# Chlamydomonas reinhardtii CHLRE_08g374700v5 (Cilia- and flagella-associated protein 43)

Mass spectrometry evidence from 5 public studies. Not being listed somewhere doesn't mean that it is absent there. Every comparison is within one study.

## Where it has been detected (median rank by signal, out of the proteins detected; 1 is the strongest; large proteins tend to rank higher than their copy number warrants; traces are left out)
* cultured cells; no. 4800 of 7100 (3 studies, 3600 to 7600)

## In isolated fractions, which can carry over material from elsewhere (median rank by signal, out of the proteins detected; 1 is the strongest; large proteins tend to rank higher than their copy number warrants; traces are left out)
* cultured cells, cilia; no. 200 of 820 (1 study)
* cilia; no. 290 of 1100 (1 study)